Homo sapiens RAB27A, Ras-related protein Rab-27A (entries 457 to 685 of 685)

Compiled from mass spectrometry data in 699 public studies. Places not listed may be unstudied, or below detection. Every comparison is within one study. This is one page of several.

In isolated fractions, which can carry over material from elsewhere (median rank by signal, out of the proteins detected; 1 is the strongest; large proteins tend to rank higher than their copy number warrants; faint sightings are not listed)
K562 cells, mitochondria insoluble fraction [no. 100 of 2700 (1 study)]
SUM159PT cells, lipid droplets [no. 91 of 620 (1 study)]
seminal plasma, extracellular vesicles [no. 190 of 2200 (1 study)]
P493-6 cells, membranes [no. 220 of 2700 (1 study)]
K562 cells, mitochondria soluble fraction [no. 240 of 2200 (1 study)]
K562 cells, lysosomes [no. 320 of 3700 (1 study)]
PLB-985 cells, extracellular vesicles [no. 220 of 1500 (1 study)]
PLB-985 cells, extracellular vesicles (Homo sapiens with Aspergillus fumigatus) [no. 220 of 1500 (1 study)]
K562 cells, lysosomal insoluble fraction [no. 360 of 3600 (1 study)]
THP-1 macrophages, lipid droplets [no. 260 of 1600 (1 study)]
gastric mucus, mucus [no. 230 of 970 (1 study)]
HL-60 cells, SMA-resistant membranes [no. 290 of 1400 (1 study)]
A549 cells, late endosomes (Homo sapiens with Influenza A virus) [no. 740 of 7200 (1 study)]
retinal pigment epithelium, mitochondria-enriched fraction [no. 590 of 4100 (1 study)]
saliva, extracellular vesicles [no. 320 of 1100 (1 study)]
EBV B lymphoblastoid cells, cell surface [no. 530 of 2700 (1 study)]
HEK293T cells, REEP5-positive ER membrane vesicles [no. 630 of 3700 (1 study)]
C91/PL cells, virions (Homo sapiens with Human T-lymphotropic virus 1) [no. 510 of 2100 (1 study)]
MDA-MB-231 cells, extracellular vesicles [no. 500 of 2000 (1 study)]
ARH-77 cells, cell surface [no. 580 of 2500 (1 study)]
umbilical vein endothelial cells, mitochondria [no. 640 of 2900 (1 study)]
ARPE-19 cells, late endosomes [no. 610 of 2400 (1 study)]
K562 cells, mitochondria [no. 720 of 3100 (1 study)]
RPMI 8226 cells, cell surface [no. 760 of 3400 (1 study)]
SK-N-AS cells, plasma membrane [no. 870 of 4400 (1 study)]
vascular smooth muscle cells, extracellular vesicles [no. 910 of 3900 (1 study)]
MM.1S cells, cell surface [no. 800 of 2900 (1 study)]
Jurkat cells, extracellular vesicles [no. 920 of 3600 (1 study)]
IMR-90 cells, soluble fraction [no. 1400 of 7100 (1 study)]
SHEP21N cells, membranes [no. 920 of 3200 (1 study)]
NBL-S cells, plasma membrane [no. 1200 of 4800 (1 study)]
A549 cells, early endosomes (Homo sapiens with Influenza A virus) [no. 1400 of 7400 (1 study)]
K562 cells, NP-40-soluble fraction [no. 1300 of 5400 (1 study)]
engineered vascular tissue, ECM-enriched extract (guanidine) [no. 1800 of 7800 (1 study)]
engineered vascular tissue, soluble extract [no. 1900 of 8100 (1 study)]
glioblastoma cells, mitochondria-associated membranes [no. 2000 of 7500 (1 study)]

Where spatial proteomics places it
endoplasmic reticulum [THP-1 cells]
plasma membrane [U2OS cells]
nuclear outer membrane-endoplasmic reticulum membrane network [HEK293 cells]

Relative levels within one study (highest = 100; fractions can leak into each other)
skin cancer cell lines 100, thyroid cancer cells 93, central nervous system cancer cell lines 72, upper aerodigestive tract cancer cell lines 58, down to bone cancer cell lines 14
HCC70 cells 100, HCC1569 cells 65, HCC1954 cells 45, LCC2 cells 45, down to SK-BR-3 cells 27
HCC2157 cells 100, MDA-MB-231 cells 58, MDA-MB-453 cells 40, HCC1937 cells 39, down to BT-549 cells 22
Kupffer cells 100, hepatocytes 48, liver sinusoidal endothelial cells 7, hepatic stellate cells 6
EBV B lymphoblastoid cells cell surface 100, TOM-1 cells cell surface 47, KOPN-8 cells cell surface 36, SEM cells cell surface 23, down to RS4;11 cells cell surface 7
MM6 cells 100, U-937 cells 87, MM1 cells 71, Mono-Mac-6 cells 71, down to UT-7 cells 2
SK-MEL-1 cells 100, G-361 cells 71, SK-MEL-3 cells 42, SH-4 cells 28, down to A375 cells 2
TALL-104 cells 100, MHH-CALL-2 cells 53, CCRF-CEM cells 50, CCRF-SB cells 49, down to MN-60 cells 9
SU.86.86 cells 100, TT cells 65, KYSE-270 cells 43, COR-L24 cells 41
HUVEC 100, iPSC-derived endothelial cells 62, induced pluripotent stem cells 12
SK-N-AS cells 100, Jurkat cells 73, CAL-33 cells 60, HEK293T cells 21
stromal vascular fraction 100, white adipose tissue 42
RPE1 cells 100, U2OS cells 54, HCT116 cells 18, HEK293T cells 15
SNU-387 cells 100, PH5CH hepatocytes 41, HuH-1 cells 40, Huh7 cells 22, down to HLE cells 6
K562 cells 100, SK-MEL-2 cells 39, NCI-H2030 cells 30, LPS141 cells 27, down to BLM cells 9
MIA PaCa-2 cells 100, Panc 10.05 cells 34, SW1990 cells 33, AsPC-1 cells 9, down to HPAC cells 5
K562 cells 100, Jurkat cells 74, MCF7 cells 29, HepG2 cells 24, down to RKO cells 2
SNU-387 cells 100, HuH-1 cells 41, PH5CH cells 41, PH5CH-LTm cells 25, down to HLE cells 6
GIN8 cells membranes 100, GIN31 cells membranes 77, astrocytes membranes 60, GIN28 cells membranes 27
K562 cells 100, NOMO-1 cells 59, MOLM-16 cells 7
fractions of HEK293T cells: REEP5-positive ER membrane vesicles 100, microsomes 26, whole 10
fractions of HEK293T cells: SEC61b-positive ER membrane vesicles 100, microsomes 50, whole 30

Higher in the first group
human acute myeloid leukaemia cells; TGS1 knockdown vs control shRNA: 1.5× (n=3)
extracellular vesicles isolated from human amniotic fluid; term vs second trimester gestation: 3.8× (n=6)
ascending colon biopsies from pediatric patients; ulcerative colitis affected area vs control: 2.2× (n=30)
chromatin fraction of human BLaER1 cells; 24 h after induction vs uninduced, both DMSO vehicle: 2.4× (n=3)
chromatin fraction of human BLaER1 cells; ML-792 (SUMOi) vs DMSO, 24 h after induction: 1.8× (n=3)
large extracellular vesicles isolated from blood plasma of healthy adults; 7 days storage vs immediate processing, citrate tube: 62× (n=3)
cultured human brain endothelial cells; interferon gamma vs untreated: 1.6× (n=3)
primary human brain microvascular endothelial cells; paraquat (100 µM, 24 h) vs untreated: 2.2× (n=3)
primary chronic lymphocytic leukemia B cells from peripheral blood of patients, cultured ex vivo; 96 h after BCR stimulation vs before stimulation: 1.8× (n=6)
differentiated epithelial cells of human colon organoids grown in vitro vs stem cells of human colon organoids grown in vitro; differentiated cells vs stem cells: 2.3× (n=3)
goblet cells of human colon organoids grown in vitro vs stem cells of human colon organoids grown in vitro; goblet cells vs stem cells: 2.3× (n=3)
cultured human cells; covalent PIN1 inhibitor CL71 vs DMSO: 1.4× (n=2)
cultured human cells; covalent PIN1 inhibitor CL74 vs DMSO: 1.3× (n=2)
cultured human cells; STM METTL3 inhibitor vs DMSO: 1.7× (n=4)
normal human dermal fibroblasts cultured in vitro; conversion into adipocyte-like cells vs non-converted fibroblasts: 2.2× (n=6)
embryoid bodies differentiated from human HS980 embryonic stem cells vs human HS980 embryonic stem cells; embryoid body differentiation vs undifferentiated stem cells: 1.4× (n=3)
pan-cytokeratin-positive keratinocytes laser-microdissected from FFPE skin biopsies of people; toxic epidermal necrolysis vs healthy skin: 1.9× (n=5)
human EW-7 Ewing sarcoma cells with doxycycline-inducible EWSR1-FLI1 shRNA; doxycycline-induced EWSR1-FLI1 knockdown vs untreated: 2× (n=3)
human GSC456 glioblastoma stem cells; YRDC knockdown vs control knockdown, both in high threonine medium: 1.9× (n=4)
human HAP1 wild-type cells; IFNγ vs untreated: 1.5× (n=3)
human HCT116 colorectal cancer cells; BRG1 knockout after 8 months vs early time point: 1.4× (n=2)
human HEK293T cells; chronic heat stress 39 °C for 4 days vs 37 °C, wild type: 2.6× (n=3)
human HEK293T cells; chronic heat stress 39 °C for 4 days vs 37 °C, Hsp90α knockout: 2.1× (n=3)
human HEK293T cells; chronic heat stress 39 °C for 4 days vs 37 °C, Hsp90β knockout: 1.9× (n=3)
human HEK293T cells; NDUFS2 knockout vs wild type: 6.5× (n=3)
human HEK293T cells; TIMMDC1 knockout vs wild type: 10× (n=3)
human HL-60 clone 15 cells; sodium butyrate (0.5 mM, 5 days) vs undifferentiated: 1.6× (n=4)
human HMC3 microglial cells; narciclasine (24 h) vs DMSO: 1.8× (n=3)
human HMC3 microglial cells; Torin2 (24 h) vs DMSO: 2× (n=3)
human HT-1080 fibrosarcoma cells; miR-940 overexpression vs control pre-miR transfection: 1.7× (n=4)
human Huh7.5 hepatoma cells transduced with lentivirus; Zika virus infection vs mock, in empty-vector control cells: 2.5× (n=4)
human Huh7.5 hepatoma cells transduced with lentivirus; dengue virus 2 infection vs mock, in empty-vector control cells: 2.7× (n=5)
cultured human umbilical vein endothelial cells; interferon gamma vs untreated: 1.8× (n=3)
induced hepatocytes differentiated from human iPSCs in culture vs human induced pluripotent stem cells; induced hepatocytes vs iPSCs, both control: 2.2× (n=5)
H9 human embryonic stem cells differentiating into induced neurons by NGN2 induction; day 1 vs day 0 of neuronal differentiation: 1.8× (n=2)
H9 human embryonic stem cells differentiating into induced neurons by NGN2 induction; day 2 vs day 0 of neuronal differentiation: 2.3× (n=2)
human iPSC-derived cells carrying doxycycline-inducible NGN2, cultured feeder-free; day 14 of neuronal induction vs undifferentiated iPSCs: 2.2× (n=3)
infrarenal abdominal aorta tissue from human adults; aneurysm tissue without thrombus vs control aorta: 2.5× (n=5)
laser-microdissected inner epidermis (excluding stratum corneum) of human skin biopsies; lesional vs non-lesional skin of psoriasis patients: 1.5× (n=8)
laser-microdissected inner epidermis (excluding stratum corneum) of human skin biopsies; lesional psoriasis skin vs healthy control skin: 1.6× (n=8)
small extracellular vesicles from the supernatant of human iPSC-derived astrocytes; TNFα and IL-1β stimulation (14 days) vs unstimulated: 2.9× (n=5)
human iPSC-derived endothelial cells vs human induced pluripotent stem cells; iPSC-derived endothelial cells (day 21) vs undifferentiated iPSCs: 4.6× (n=3)
human Ff-I01 iPSCs differentiated into hepatocyte-like cells in 2D culture; day 7 of differentiation vs day 0 iPSCs: 1.8× (n=3)
human Ff-I01 iPSCs differentiated into hepatocyte-like cells in 2D culture; day 9 of differentiation vs day 0 iPSCs: 1.9× (n=3)
human Ff-I01 iPSCs differentiated into hepatocyte-like cells in 2D culture; day 11 of differentiation vs day 0 iPSCs: 2× (n=3)
human Ff-I01 iPSCs differentiated into hepatocyte-like cells in 2D culture; day 13 of differentiation vs day 0 iPSCs: 2.4× (n=3); this study has 2 more such comparisons
human JMSU1 bladder cancer cells; erdafitinib-resistant vs parental: 1.8× (n=3)
lysosomes isolated by Lyso-IP from human K562 CRISPRi cells (total lysosomal extract); MYLIP knockdown vs non-targeting control: 2.9× (n=3)
human K562 chronic myeloid leukemia cells and their imatinib-resistant derivative ImR; imatinib-resistant ImR vs parental K562, both drug-free: 1.6× (n=4)
RNA-crosslinked protein interphase (OOPS) from human KU812 cells; RUNX1 depletion vs control: 1.6× (n=3)
human LNCaP cells grown in charcoal-stripped serum medium; 10 nM R1881 vs ethanol vehicle: 1.9× (n=3)
laser-microdissected cells from FFPE lymph node tissue of a patient with composite lymphoma; classical Hodgkin lymphoma cells vs germinal centre B cells: quantified only in cHL (n=4, technical repeats)
human MCF10A cells; TGF-β1 (10 days) vs untreated: 1.4× (n=2)
human MCF7 breast cancer cells; long-term estrogen-deprived (LTED) vs parental, both serum-starved and unstimulated: 6× (n=3)
human MCF7 breast cancer cells; long-term estrogen-deprived (LTED) cells in their own estrogen-free medium vs parental cells in normal medium: 6.8× (n=3)
human MCF7 breast cancer cells; long-term estrogen deprivation vs parental regular medium: 6.8× (n=3)
human MDA-MB-231 breast cancer cells; palbociclib (7 days) vs DMSO, in serum-containing medium: 1.4× (n=2)
human MDA-MB-231 breast cancer cells vs human MCF-10A breast epithelial cells; MDA-MB-231 triple-negative breast cancer cells vs non-tumorigenic MCF-10A cells: 6.4× (n=9)
human MDA-MB-231 triple-negative breast cancer cells; radioresistant vs parental (radiosensitive): 2.1× (n=3)
human MiaPaCa-2 pancreatic cancer cells; WEHI-092 (10 µM, 24 h) vs DMSO: 1.7× (n=5)
extracellular vesicles secreted by human MOLM-14 acute myeloid leukemia cells; 100 nM crenolanib vs DMSO control: 1.4× (n=3)
extracellular vesicles secreted by human MOLM-14 acute myeloid leukemia cells; 10 nM crenolanib plus 50 nM HPI-1 vs DMSO control: 1.5× (n=3)
human NB1 neuroblastoma cells; ALKAL2 (24 h) vs untreated: 1.4× (n=2)
human OCI-Ly8 diffuse large B cell lymphoma cells; EZH2 inhibitor vs DMSO: 1.7× (n=4)
human OCI-Ly8 diffuse large B cell lymphoma cells; DOT1L inhibitor plus EZH2 inhibitor vs DMSO: 2.1× (n=4)
human PaTu-8988T pancreatic cancer cells; 5 uM brequinar (24 h) vs DMSO: 1.4× (n=3)
human ReNcell neural stem cells differentiated into neurons; day 18 vs day 0 of neuronal induction, 2D culture: 2× (n=2)
human ReNcell neural stem cells differentiated into neurons; day 3 vs day 0 of neuronal induction, 3D culture: 2.1× (n=2)
human ReNcell neural stem cells differentiated into neurons; day 8 vs day 0 of neuronal induction, 3D culture: 1.9× (n=2)
human ReNcell neural stem cells differentiated into neurons; day 18 vs day 0 of neuronal induction, 3D culture: 2.9× (n=2)
human RPE1 cells arrested in G1 with palbociclib; palbociclib alone (enlarged) vs palbociclib plus Torin1 for 6 days: 1.3× (n=3)
human RPE1 cells arrested in G1 with palbociclib; enlarged cells vs contact-inhibited cells, both in palbociclib for 6 days: 1.6× (n=3)
human SEM B-cell acute lymphoblastic leukemia cells carrying an auxin-inducible degron on CTCF; CTCF degradation by IAA (48 h) vs untreated: 1.4× (n=3)
in vitro differentiated human SGBS adipocytes; 10 µM TCBPA vs DMSO (4 days): 1.6× (n=4)
in vitro differentiated human SGBS adipocytes; 10 µM TBBPA vs DMSO (8 days): 2.6× (n=4)
in vitro differentiated human SGBS adipocytes; 10 µM TCBPA vs DMSO (8 days): 2.3× (n=4)
human SH-SY5Y neuroblastoma cells; retinoic acid in 10% FBS for 6 days vs undifferentiated: 6.9× (n=3)
human SH-SY5Y neuroblastoma cells; retinoic acid then retinoic acid plus TPA in 10% FBS for 6 days vs undifferentiated: 6.6× (n=3)
human SH-SY5Y neuroblastoma cells; retinoic acid in 3% FBS for 6 days vs undifferentiated: 5.5× (n=3)
human SH-SY5Y neuroblastoma cells; retinoic acid then retinoic acid plus TPA in 3% FBS for 6 days vs undifferentiated: 5.3× (n=3)
full-thickness skin biopsies from leg wounds of healthy older adults; 2 days after wounding vs 1 day after wounding: 2.4× (n=14)
full-thickness skin biopsies from leg wounds of healthy older adults; 7 days after wounding vs 1 day after wounding: 1.7× (n=14)
sonicate fluid from arthroplasty components removed at revision surgery from people; periprosthetic joint infection vs non-infectious arthroplasty failure: 13× (n=24)
PMA-differentiated human THP-1 macrophages; MVA infection (12 h) vs mock-infected (12 h): 1.4× (n=2)
human naive pluripotent stem cells differentiated in 2D culture toward trophectoderm; 2% DMSO vs N2B27 medium without DMSO: 1.6×
trophoblast organoids derived from human trophoblast stem cells; BAP1 overexpression vs control: 1.5× (n=3)
human U-2 OS osteosarcoma cells; CPSF6 knockdown vs non-silencing control, both at 37 °C: 1.5× (n=4)
human U-2 OS osteosarcoma cells; CPSF6 knockdown vs non-silencing control, both at 32 °C: 1.6× (n=4)
human U937 promonocytic cells; DON vs untreated: 1.3× (n=3)
human U937 promonocytic cells; DON plus prostratin vs untreated: 1.3× (n=3)
human VCaP prostate cancer cells after 2 days in hormone-deprived medium; 1 nM R1881 for 14 h vs DMSO: 2× (n=3)
tissue-engineered human veins; reconditioning with whole blood vs decellularized: 6.7× (n=15)
human WERI-RB1 retinoblastoma cells; etoposide-resistant WERI-ETOR vs parental WERI-RB1: quantified only in WERI-ETOR (n=5)

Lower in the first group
human 22Rv1 prostate cancer cells vs human RWPE-1 benign prostate epithelial cells; 22Rv1 prostate cancer cells vs benign RWPE-1 cells, both in MEM: 2.3× (n=3)
human acute myeloid leukemia cells sorted by cell-cycle state; quiescent (G0) vs cycling (G1): 1.8× (n=3)
human pluripotent stem cell-derived cardiac organoids (DM-matured) with corrected DSP gene; INCB054329 vs vehicle in DSP-corrected organoids: 2.3× (n=4)
extracellular vesicles isolated from the interstitium of human colon tissue; colon tumour vs non-tumour mucosa: 3× (n=10)
formalin-fixed paraffin-embedded tissue from colorectal cancer patients; primary colorectal cancer tumour vs normal colon tissue: 2× (n=16)
colon tissue of patients with metastatic colorectal cancer; primary colorectal carcinoma vs normal adjacent mucosa: 14× (n=4)
colon tissue from colorectal cancer patients; colorectal cancer tumor vs adjacent normal tissue: 1.8× (n=45)
adipocytes differentiated in culture from stromal vascular fraction cells of human subcutaneous adipose tissue; rosiglitazone vs solvent control: 2.1× (n=7)
esophageal epithelial biopsies from adults; eosinophilic esophagitis vs healthy control: 1.6× (n=10)
human HCC827 lung adenocarcinoma cells; gefitinib-resistant HCC827/GR vs parental HCC827: 2.1× (n=3)
immature hepatocytes (day 16 of differentiation) derived from human embryonic stem cells; HNF4A DNA-binding domain deletion vs wild type, at day 16: 4× (n=4)
human imBMEP-A immortalized bone marrow erythroid progenitor cells; day 7 vs day 0 of differentiation: 1.9× (n=8)
proliferative early-passage human IMR90 lung fibroblasts; Inflachromene (5 days) vs untreated: 1.8× (n=3)
human hiPSC-derived Ngn2-induced neurons vs human hiPSCs; Ngn2-induced neurons (18 days) vs hiPSCs: 6.4× (n=2)
H9 human embryonic stem cells differentiating into induced neurons by NGN2 induction; day 8 vs day 0 of neuronal differentiation: 1.3× (n=2)
H9 human embryonic stem cells differentiating into induced neurons by NGN2 induction; day 10 vs day 0 of neuronal differentiation: 1.8× (n=2)
H9 human embryonic stem cells differentiating into induced neurons by NGN2 induction; day 12 vs day 0 of neuronal differentiation: 2.3× (n=2)
human induced pluripotent stem cells 201B7 vs human dermal fibroblasts HDF1388 in culture; iPSC 201B7 vs parental dermal fibroblasts: 2.5× (n=3)
human KOLF2.1J iPSCs differentiated into neurons in culture; day 7 of neuronal differentiation vs undifferentiated iPSCs: 3.5× (n=5)
human KOLF2.1J iPSCs differentiated into neurons in culture; day 10 of neuronal differentiation vs undifferentiated iPSCs: quantified only in day 0 (n=5)
human KOLF2.1J iPSCs differentiated into neurons in culture; day 14 of neuronal differentiation vs undifferentiated iPSCs: quantified only in day 0 (n=5)
human KOLF2.1J iPSCs differentiated into neurons in culture; day 21 of neuronal differentiation vs undifferentiated iPSCs: quantified only in day 0 (n=5)
human KOLF2.1J iPSCs differentiated into neurons in culture; day 28 of neuronal differentiation vs undifferentiated iPSCs: quantified only in day 0 (n=5)
human K029A melanoma cells; chronic BRAF-inhibitor resistant vs parental, both DMSO-treated: 27× (n=3)
fresh-frozen tumour tissue from patients with liver or bile duct cancers; hepatocellular carcinoma vs intrahepatic cholangiocarcinoma on normal liver: 3.2× (n=6)
early-stage non-small cell lung cancer tumours; squamous cell carcinoma vs adenocarcinoma: 1.4× (n=32)
early-stage non-small cell lung cancer tumours; large cell neuroendocrine carcinoma vs adenocarcinoma: 1.6× (n=10)
monocyte-derived myeloid cells from healthy human blood donors vs monocytes from healthy human blood donors; M1 macrophages vs monocytes: 4× (n=3)
monocyte-derived myeloid cells from healthy human blood donors vs monocytes from healthy human blood donors; M2 macrophages vs monocytes: 7.3× (n=3)
human MDA-MB-231 triple-negative breast cancer cells; TR-57 (150 nM, 48 h) vs DMSO vehicle: 1.5× (n=11)
human NB1 neuroblastoma cells; ALKAL2 with lorlatinib vs ALKAL2 alone, 24 h: 1.4× (n=2)
formalin-fixed paraffin-embedded pancreas tissue from people; acinar cell carcinoma vs normal: 1.9× (n=9)
formalin-fixed paraffin-embedded pancreas tissue from people; pancreatoblastoma vs normal: 2× (n=9)
human induced pluripotent stem cell-derived retinal pigment epithelium monolayers; 48 h after enzymatic dissociation vs undissociated monolayer: 1.7× (n=3)
in vitro differentiated human SGBS adipocytes; rosiglitazone vs DMSO (8 days): 1.6× (n=3)
sputum of adults and adolescents; primary ciliary dyskinesia vs cystic fibrosis before therapy: 2× (n=29)
sputum of people with cystic fibrosis; ELX/TEZ/IVA treatment vs baseline before treatment: 2× (n=23)
culture supernatant of human THP-1 cells; TNF plus cycloheximide (24 h) vs before treatment: 2.7× (n=4)
PMA-differentiated human THP-1 macrophages vs human THP-1 cells; PMA-differentiated M0 macrophages vs undifferentiated THP-1 monocytes: 4.2× (n=3)
human WaGa Merkel cell carcinoma cells; TA shRNA knockdown vs no knockdown, both with doxycycline for 9 days: 1.6× (n=3)

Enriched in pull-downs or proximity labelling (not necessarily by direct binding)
PhastID proximity-labeling streptavidin pull-downs from human A549 cells; wild-type KRAS PhastID pull-down vs no-bait control: 24× (n=3)
PhastID proximity-labeling streptavidin pull-downs from human A549 cells; KRAS G12C PhastID pull-down vs no-bait control: 20× (n=3)
PhastID proximity-labeling streptavidin pull-downs from human A549 cells; KRAS G12D PhastID pull-down vs no-bait control: 10× (n=3)
PhastID proximity-labeling streptavidin pull-downs from human A549 cells; KRAS G12V PhastID pull-down vs no-bait control: 3.1× (n=3)
streptavidin pull-downs of OSTAC-biotinylated proteins from human AML-3 leukemia cells; C15TeOPP probe vs FPP control: 3.5× (n=3)
anti-FLAG pull-downs from human HaCaT keratinocytes expressing FLAG-tagged dengue virus envelope protein; wild-type envelope pull-down vs control pull-down: 4.8× (n=3)
anti-FLAG pull-downs from human HaCaT keratinocytes expressing FLAG-tagged dengue virus envelope protein; E273T envelope pull-down vs control pull-down: 8.9× (n=3)
streptavidin pull-downs of biotinylated proteins from human HEK293 DPP9 knockout Flp-In T-REx cells; HA-miniTurboID-DPP9 pull-down vs DPP9 knockout cells without bait: quantified only in mTB-DPP9 bait (n=3)
anti-FLAG pull-downs from human Huh7 cells expressing FLAG-tagged dengue virus envelope protein; wild-type envelope pull-down vs control pull-down: 8.2× (n=3)
streptavidin pull-downs of biotin-labelled proteins from MALT1-knockout Jurkat cells reconstituted with UltraID constructs; UltraID-MALT1 wild type vs UltraID-P2A-MALT1 control: quantified only in UltraID-MALT1 wt (n=3)
StcE E447D mucin pull-downs from human K562 leukemia cell lysate vs human K562 leukemia cell lysate; StcE E447D pull-down vs unenriched lysate: 15× (n=3)
anti-FLAG pull-downs from human MDA-MB-231 cells; Flag-UBL3 pull-down vs Flag empty vector: quantified only in Flag-UBL3 (n=3)
streptavidin pull-downs of biotinylated proteins from human umbilical vein endothelial cells (HUVEC); Rab3b-APEX2 pull-down vs NES-APEX2 pull-down: 11× (n=3)

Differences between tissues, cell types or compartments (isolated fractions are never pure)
Homo sapiens A549 cells; late vs early endosomes, infected without amphotericin B: 2.5× higher (n=3)
FACS-sorted T cell populations from peripheral blood of healthy adult volunteers; MAIT cells vs non-MAIT CD3+ T cells: 1.8× higher (n=3)
FACS-sorted T cell populations from peripheral blood of healthy adult volunteers; MAIT cells vs non-MAIT CD8+ T cells: 2× higher (n=3)
Homo sapiens CD4+ T cells; membrane/organelle fraction vs cytosol, resting cells: 3.3× higher (n=3)
Homo sapiens; CD8+ T cells vs B cells: quantified only in CD8 T cells (n=4)
laser-capture microdissected formalin-fixed lung tissue from humans; fibroblastic foci vs IPF alveoli: 2.1× higher (n=12)
Homo sapiens plasma membrane; HBMEC/ciB vs hCMEC/D3 plasma membrane: 1.5× lower (n=3)
human HEK293T cells expressing cleavable epitope-tagged REEP5; microsomes vs cell lysate: 2.3× higher (n=3)
human HEK293T cells expressing cleavable epitope-tagged SEC61b; microsomes vs cell lysate: 1.6× higher (n=3)
Homo sapiens; hepatic stellate cells vs hepatocytes: 8.1× lower (n=3)
Homo sapiens; HepG2 cells vs PH5CH hepatocytes: 2.5× lower (n=3)
Homo sapiens; HLE cells vs PH5CH hepatocytes: 5.3× lower (n=3)
Homo sapiens; HUVECs vs iPSCs: 6.9× higher (n=3)
extracellular vesicles from conditioned medium of human Jurkat cells; 100,000 g pellet vs 10,000 g pellet: 2.7× higher (n=3)
Homo sapiens; liver sinusoidal endothelial cells vs hepatocytes: 4.7× lower (n=3)
Homo sapiens; monocytes vs CD8+ T cells: 3.3× higher (n=4)
Homo sapiens; islets vs exocrine tissue, non-pregnant: 1.6× higher (n=6)
Homo sapiens; stroma vs tumor epithelium: 2.2× lower (n=15)
Homo sapiens cell surface; RS4;11 B-ALL cells vs EBV B lymphoblastoid cells: 14× lower (n=3)
Homo sapiens; skull vs vertebra: 1.7× lower (n=15)
Homo sapiens; whole adipose tissue vs stromal vascular fraction: 2× lower (n=7)

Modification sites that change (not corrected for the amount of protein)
S206 phosphorylation (P51159): human RC-K8 lymphoma cell clones; ZNF217 knockout vs wild type: 2.1× higher (n=4)